Title: p-Coumaroylmalic acid

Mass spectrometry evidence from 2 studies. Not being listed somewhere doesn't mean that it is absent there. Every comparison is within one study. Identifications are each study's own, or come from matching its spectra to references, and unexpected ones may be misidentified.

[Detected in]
mother bulb (Corydalis yanhusuo) [1 study]
son bulb (Corydalis yanhusuo) [1 study]
fruit (Prunus armeniaca) [1 study]

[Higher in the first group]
son bulbs of field-grown Corydalis yanhusuo | maturity period vs expansion period | 2.4× (n=3)